**Caenorhabditis elegans Y52B11A.8 – Phospholipase A2-like protein Y52B11A.8**

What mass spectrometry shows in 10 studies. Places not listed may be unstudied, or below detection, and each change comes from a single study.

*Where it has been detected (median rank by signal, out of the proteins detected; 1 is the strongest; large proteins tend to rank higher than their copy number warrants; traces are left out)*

adult worm [#540 of 1900 (1 study)]
whole organism [#1400 of 4000 (2 studies, 1000 to 1700)]
whole body [#2100 of 5100 (5 studies, 400 to 2600)]
whole animal [#2000 of 3300 (2 studies, 1000 to 3000)]

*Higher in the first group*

adult day 10 vs adult day 1 — single whole adult Caenorhabditis elegans worms — 11-fold (n=10)
adult day 5 vs adult day 1 — single whole adult Caenorhabditis elegans worms — 6.8-fold (n=11)
day 5 vs day 1 of adulthood, wild type — whole adult C. elegans worms — 2-fold (n=4)
daf-2(e1370) vs wild type, both at day 15 of adulthood — whole adult C. elegans worms — 1.9-fold (n=4)